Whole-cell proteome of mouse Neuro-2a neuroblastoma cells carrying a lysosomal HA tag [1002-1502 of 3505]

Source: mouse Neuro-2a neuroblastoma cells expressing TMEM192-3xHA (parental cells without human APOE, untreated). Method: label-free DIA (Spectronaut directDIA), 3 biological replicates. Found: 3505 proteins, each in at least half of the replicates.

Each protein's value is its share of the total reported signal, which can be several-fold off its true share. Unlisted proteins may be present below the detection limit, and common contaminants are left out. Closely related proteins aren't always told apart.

  Zc3h18; 90 ppm
  Psmd3; 90 ppm
  Rab6a; 90 ppm
  Aldh9a1; 90 ppm
  Exosc6; 90 ppm
  Glo1; 90 ppm
  Tmed10; 90 ppm
  Luc7l2; 90 ppm
  Scfd1; 89 ppm
  Rplp1; 89 ppm
  Gprin1; 89 ppm
  Hnrnpll; 89 ppm
  Slirp; 89 ppm
  Strap; 89 ppm
  Prpf3; 89 ppm
  Pfdn6; 89 ppm
  Adnp; 89 ppm
  Metap2; 89 ppm
  Lnpk; 88 ppm
  Smu1; 88 ppm
  Lasp1; 88 ppm
  Surf6; 87 ppm
  Nxf1; 87 ppm
  Sfxn1; 87 ppm
  Psmb2; 87 ppm
  Rbm28; 87 ppm
  Arpc1b; 87 ppm
  Otub1; 86 ppm
  Gns; 86 ppm
  Me2; 86 ppm
  Clint1; 86 ppm
  Rpl37; 86 ppm
  Vamp3; 86 ppm
  Srrm1; 86 ppm
  Tpd52l2; 86 ppm
  Pnpt1; 86 ppm
  Acot7; 86 ppm
  Psmb5; 85 ppm
  Dkk1; 85 ppm
  Prpf40a; 85 ppm
  Mrps6; 85 ppm
  Sf3b6; 85 ppm
  Ndufv2; 85 ppm
  Cat; 85 ppm
  Rad21; 85 ppm
  Dnttip2; 85 ppm
  Adh5; 84 ppm
  Slc2a3; 84 ppm
  Agps; 84 ppm
  Xpnpep1; 84 ppm
  Fdps; 84 ppm
  Rhoa; 84 ppm
  Znf207; 84 ppm
  Scg3; 84 ppm
  Chga; 84 ppm
  Rhox5; 84 ppm
  Mydgf; 83 ppm
  Nop14; 83 ppm
  Stt3a; 83 ppm
  Rpap3; 83 ppm
  Cend1; 83 ppm
  Pecr; 83 ppm
  Fxr2; 83 ppm
  Eloc; 83 ppm
  Dync1i2; 82 ppm
  Letm1; 82 ppm
  Rrp9; 81 ppm
  Slc25a11; 81 ppm
  Znf638; 81 ppm
  Top2b; 81 ppm
  Gnl2; 80 ppm
  Anxa2; 80 ppm
  Ncln; 80 ppm
  Dnajb12; 80 ppm
  Arid1a; 80 ppm
  Sart1; 80 ppm
  Snrpc; 79 ppm
  Afg3l2; 79 ppm
  Vasp; 79 ppm
  Prpf6; 79 ppm
  Cdk1; 79 ppm
  Gna11; 79 ppm
  Ipo7; 79 ppm
  Jpt1; 78 ppm
  Hsd17b4; 78 ppm
  Mtx1; 78 ppm
  Dnajc3; 78 ppm
  Tbcb; 78 ppm
  Gng2; 78 ppm
  Ndufaf2; 78 ppm
  Bysl; 78 ppm
  Phox2b; 78 ppm
  Hsd17b12; 77 ppm
  Nup35; 77 ppm
  Gemin5; 77 ppm
  Lamp1; 77 ppm
  Cdkn2aip; 77 ppm
  Tpx2; 77 ppm
  Pfkl; 77 ppm
  G3bp2; 77 ppm
  Niban1; 77 ppm
  Ndufa2; 77 ppm
  Ermp1; 76 ppm
  Slc1a5; 76 ppm
  Pum3; 76 ppm
  Tpm2; 76 ppm
  Mrps23; 76 ppm
  Pdhx; 76 ppm
  Copb2; 76 ppm
  Elavl2; 76 ppm
  Ociad1; 75 ppm
  Cthrc1; 75 ppm
  Rab21; 75 ppm
  Ubqln1; 75 ppm
  Tuba4a; 75 ppm
  Pcmt1; 75 ppm
  Gna13; 75 ppm
  Scrn1; 75 ppm
  Acad9; 74 ppm
  Cyb5r1; 74 ppm
  Far1; 74 ppm
  Acadm; 74 ppm
  Tmx3; 74 ppm
  Atox1; 74 ppm
  Ddt; 74 ppm
  Hspa14; 74 ppm
  Prmt1; 74 ppm
  Sltm; 74 ppm
  Fen1; 74 ppm
  Ppp1r10; 74 ppm
  Ptrh2; 74 ppm
  Surf4; 74 ppm
  Plrg1; 74 ppm
  Polr2b; 73 ppm
  Gorasp2; 73 ppm
  Exosc10; 73 ppm
  Pcsk1n; 73 ppm
  Nras; 73 ppm
  Mdc1; 73 ppm
  Timm8a1; 73 ppm
  Timm9; 73 ppm
  Pelp1; 72 ppm
  Rab5a; 72 ppm
  Ndufb10; 72 ppm
  Hdgfl2; 72 ppm
  Psmb4; 72 ppm
  Galnt2; 72 ppm
  Ggt7; 71 ppm
  Lima1; 71 ppm
  Zfr; 71 ppm
  Scarb2; 71 ppm
  Ide; 71 ppm
  Mccc1; 71 ppm
  Sec62; 71 ppm
  Bag2; 71 ppm
  Ctbp1; 71 ppm
  Ssbp1; 71 ppm
  Aimp2; 71 ppm
  Ndufv1; 71 ppm
  Reps1; 71 ppm
  Rpl37a; 70 ppm
  Copg1; 70 ppm
  Syt1; 70 ppm
  Chchd2; 70 ppm
  Farsa; 70 ppm
  Pdxp; 70 ppm
  Fech; 70 ppm
  Cavin2; 70 ppm
  Isyna1; 70 ppm
  Arpc2; 70 ppm
  Etf1; 70 ppm
  Sumo1; 69 ppm
  Abat; 69 ppm
  Mrps27; 69 ppm
  Lsm7; 69 ppm
  Xpo1; 69 ppm
  Rae1; 69 ppm
  Pds5a; 69 ppm
  Psma4; 68 ppm
  Pgp; 68 ppm
  Nhp2; 68 ppm
  Sdf2l1; 68 ppm
  Septin2; 68 ppm
  Dnajc11; 68 ppm
  Rbm15; 68 ppm
  Lig1; 68 ppm
  Septin5; 68 ppm
  Rnh1; 68 ppm
  Hdac2; 68 ppm
  Lsm8; 68 ppm
  Acadvl; 67 ppm
  Hdgfl3; 67 ppm
  Map7d2; 67 ppm
  Cnot1; 67 ppm
  Emc8; 67 ppm
  Opa1; 67 ppm
  Pwp2; 67 ppm
  Nova2; 66 ppm
  Abcf1; 66 ppm
  Dnpep; 66 ppm
  Gatad2a; 66 ppm
  Ndufb11; 66 ppm
  Ddx54; 66 ppm
  Ylpm1; 66 ppm
  Tra2a; 66 ppm
  Dhodh; 66 ppm
  Rab18; 66 ppm
  Mtch2; 66 ppm
  Usp7; 66 ppm
  Cadm1; 66 ppm
  Bpnt1; 65 ppm
  Fip1l1; 65 ppm
  Rbm34; 65 ppm
  Trnt1; 65 ppm
  Srp54; 65 ppm
  Tomm22; 65 ppm
  Pdxdc1; 65 ppm
  Nisch; 65 ppm
  Chordc1; 65 ppm
  Atad1; 65 ppm
  Sec31a; 65 ppm
  Rbm26; 65 ppm
  Pqbp1; 65 ppm
  Acbd3; 65 ppm
  Mrpl53; 65 ppm
  Ccdc124; 64 ppm
  Sec61a1; 64 ppm
  Celf1; 64 ppm
  Mtap; 64 ppm
  Uchl5; 64 ppm
  Cstb; 64 ppm
  Mbnl1; 64 ppm
  Spr; 64 ppm
  Map1s; 64 ppm
  Mlf2; 63 ppm
  Dnajc2; 63 ppm
  Arl3; 63 ppm
  Larp4b; 63 ppm
  Uqcr10; 63 ppm
  Sar1b; 63 ppm
  Ctsb; 63 ppm
  Pam16; 63 ppm
  Cdk11b; 62 ppm
  Tmx4; 62 ppm
  Bzw1; 62 ppm
  Coro1b; 62 ppm
  Ranbp3; 62 ppm
  Mrps30; 62 ppm
  Zyx; 62 ppm
  Exosc8; 62 ppm
  Atp1b3; 61 ppm
  Psmd9; 61 ppm
  Sec23b; 61 ppm
  Ddx24; 61 ppm
  Polr2a; 61 ppm
  Dhfr; 61 ppm
  M6pr; 61 ppm
  Pycr3; 61 ppm
  Pcbd1; 61 ppm
  Supt6h; 61 ppm
  Grsf1; 61 ppm
  Spcs2; 61 ppm
  Ndufs3; 61 ppm
  Brd3; 61 ppm
  Prmt5; 61 ppm
  Mrps28; 60 ppm
  Rbfox2; 60 ppm
  Ddx56; 60 ppm
  Nudt5; 60 ppm
  Ezr; 60 ppm
  Septin6; 60 ppm
  Mrpl23; 59 ppm
  Edc4; 59 ppm
  Cirbp; 59 ppm
  Anp32e; 59 ppm
  Pin1; 59 ppm
  Huwe1; 59 ppm
  Ppp1r12a; 59 ppm
  Prune2; 59 ppm
  Gstm2; 58 ppm
  Zc3h14; 58 ppm
  Slc25a22; 58 ppm
  Pfdn1; 58 ppm
  Dcps; 58 ppm
  Ubxn1; 58 ppm
  Cd63; 58 ppm
  Agk; 58 ppm
  Adpgk; 58 ppm
  Akr1c13; 58 ppm
  Lsm6; 58 ppm
  Cops4; 58 ppm
  Tm9sf4; 58 ppm
  Slc16a1; 58 ppm
  Prdx5; 58 ppm
  Frg1; 58 ppm
  Twf1; 58 ppm
  Uba2; 57 ppm
  Fkbp11; 57 ppm
  Apoo; 57 ppm
  Rbm5; 57 ppm
  Aatf; 57 ppm
  Yme1l1; 57 ppm
  Eps15l1; 57 ppm
  Idh1; 57 ppm
  Arpc4; 57 ppm
  Mrpl9; 57 ppm
  Kgd4; 57 ppm
  Lama4; 57 ppm
  Trir; 57 ppm
  Ehd1; 57 ppm
  Cops3; 57 ppm
  Sgpl1; 57 ppm
  Glod4; 57 ppm
  Ppp3ca; 57 ppm
  Rfc4; 57 ppm
  Ppp1cb; 56 ppm
  Gdpd1; 56 ppm
  H2-K1; 56 ppm
  Slc7a1; 56 ppm
  Gsk3b; 56 ppm
  H3-5/H3-3a; 56 ppm
  Nvl; 56 ppm
  Srsf9; 56 ppm
  Mrps5; 56 ppm
  Pura; 56 ppm
  Rab9a; 56 ppm
  Plaa; 56 ppm
  Metap1; 56 ppm
  Eif5; 56 ppm
  Lin28a; 56 ppm
  Hsd17b10; 56 ppm
  Emc2; 55 ppm
  Krr1; 55 ppm
  Mrps33; 55 ppm
  Nudcd2; 55 ppm
  Cdc73; 55 ppm
  Supt5h; 55 ppm
  Mrps9; 55 ppm
  Blmh; 55 ppm
  Sec23a; 55 ppm
  Get3; 55 ppm
  Znf512; 55 ppm
  Pgam5; 55 ppm
  Ddx39a; 55 ppm
  Scamp3; 55 ppm
  Tmed4; 54 ppm
  Hip1r; 54 ppm
  Slc25a1; 54 ppm
  Apmap; 54 ppm
  Usp15; 54 ppm
  Ubl4a; 54 ppm
  Acsl5; 54 ppm
  Npc2; 54 ppm
  Hnrnpul1; 54 ppm
  Chp1; 53 ppm
  Plbd2; 53 ppm
  Rufy3; 53 ppm
  Dap3; 53 ppm
  Wdr43; 53 ppm
  Raver1; 53 ppm
  Ufd1; 53 ppm
  Ech1; 53 ppm
  Prkra; 53 ppm
  Rcn2; 53 ppm
  Cpsf7; 53 ppm
  Xrcc1; 53 ppm
  Rpa2; 53 ppm
  Myadm; 53 ppm
  Polr2e; 53 ppm
  Coq9; 53 ppm
  Klc2; 53 ppm
  Ampd2; 53 ppm
  Nup54; 53 ppm
  Ptpa; 53 ppm
  Prrc2a; 52 ppm
  Cd151; 52 ppm
  Lamp2; 52 ppm
  Wdr46; 52 ppm
  Lemd3; 52 ppm
  Tbl3; 52 ppm
  Dctn3; 52 ppm
  Mrpl15; 52 ppm
  As3mt; 52 ppm
  Snx1; 52 ppm
  Mrpl58; 52 ppm
  Mrps16; 52 ppm
  Noc2l; 51 ppm
  Drg1; 51 ppm
  Ubap2; 51 ppm
  Alad; 51 ppm
  Dynlrb1; 51 ppm
  Septin11; 51 ppm
  Gnas; 51 ppm
  Ndufa10; 51 ppm
  Iars2; 51 ppm
  Mrpl46; 51 ppm
  Copz1; 51 ppm
  Arl6ip5; 50 ppm
  Cops2; 50 ppm
  Ube2z; 50 ppm
  Hypk; 50 ppm
  Sbds; 50 ppm
  Usp39; 50 ppm
  Npepps; 50 ppm
  Mxra7; 50 ppm
  Psmd5; 50 ppm
  Pdlim5; 50 ppm
  Snx2; 50 ppm
  Tpm1; 50 ppm
  Ppa2; 50 ppm
  Smarcb1; 50 ppm
  Mtch1; 50 ppm
  Pals2; 49 ppm
  Lrpap1; 49 ppm
  Qars1; 49 ppm
  Timm10; 49 ppm
  Cyp51a1; 49 ppm
  Slc7a5; 49 ppm
  Rbm17; 49 ppm
  Coa3; 49 ppm
  Noa1; 49 ppm
  Sart3; 49 ppm
  Atp6v1f; 49 ppm
  Ddx50; 49 ppm
  Adrm1; 49 ppm
  Tmed9; 48 ppm
  Dimt1; 48 ppm
  Bud31; 48 ppm
  Lypla2; 48 ppm
  Crip1; 48 ppm
  L1cam; 48 ppm
  Pcyt1a; 48 ppm
  Grb2; 48 ppm
  Ythdf3; 48 ppm
  Ppp5c; 48 ppm
  Scp2; 48 ppm
  Uchl3; 48 ppm
  Rcn1; 48 ppm
  Dnmt3a; 48 ppm
  Rrp1; 48 ppm
  Creld1; 48 ppm
  Sf3b4; 48 ppm
  Dkk3; 47 ppm
  Naxe; 47 ppm
  Blvrb; 47 ppm
  Pitpnb; 47 ppm
  Sdr39u1; 47 ppm
  Dync1li1; 47 ppm
  Dpm1; 47 ppm
  Cox17; 47 ppm
  Ndufa8; 47 ppm
  Zc3h11a; 47 ppm
  Copb1; 47 ppm
  Neo1; 47 ppm
  Chchd6; 47 ppm
  Cbr1; 47 ppm
  Rtn3; 47 ppm
  Eif1ax; 47 ppm
  Ppat; 47 ppm
  Racgap1; 47 ppm
  Cisd2; 47 ppm
  Reep5; 47 ppm
  Rrp15; 47 ppm
  Mia2; 47 ppm
  Ubr4; 47 ppm
  Irf2bpl; 47 ppm
  Pak2; 47 ppm
  Gnl3l; 47 ppm
  Nup210; 47 ppm
  Dhx30; 47 ppm
  Ptbp2; 47 ppm
  Ngdn; 46 ppm
  Pfn2; 46 ppm
  Me1; 46 ppm
  Csrp1; 46 ppm
  Adss2; 46 ppm
  Rfc2; 46 ppm
  Phip; 46 ppm
  Cyrib; 46 ppm
  Plin3; 46 ppm
  Acadl; 46 ppm
  Naa15; 46 ppm
  Sin3a; 46 ppm
  Xpo5; 46 ppm
  Ctla2a; 46 ppm
  Znf622; 46 ppm
  Gphn; 45 ppm
  Mlec; 45 ppm
  Cpox; 45 ppm
  Cmpk1; 45 ppm
  Shmt1; 45 ppm
  Dynll2; 45 ppm
  Sardh; 45 ppm
  Ndufs4; 45 ppm
  Akr1a1; 45 ppm
  Ddx6; 44 ppm
  Gps1; 44 ppm
  Mrps31; 44 ppm
  Hibadh; 44 ppm
  Umps; 44 ppm
  Mecr; 44 ppm